== Dmel\CG7791 Peptidase_M3 domain-containing protein in Drosophila melanogaster [A1Z6H6] ==

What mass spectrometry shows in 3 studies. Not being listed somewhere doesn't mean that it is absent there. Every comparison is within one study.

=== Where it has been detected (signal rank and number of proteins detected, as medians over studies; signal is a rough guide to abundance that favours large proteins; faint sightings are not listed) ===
- larva | #1500 of 5000 (1 study)
- prepupa | #1900 of 6900 (1 study)
- flight muscle | #1200 of 2200 (1 study)

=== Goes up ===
- P. entomophila infection (16 h) vs uninfected, in dissected guts of adult male Drosophila melanogaster: 1.7× (n=5)
- P. entomophila infection (16 h) vs uninfected, in dissected guts of adult female Drosophila melanogaster: 1.5× (n=5)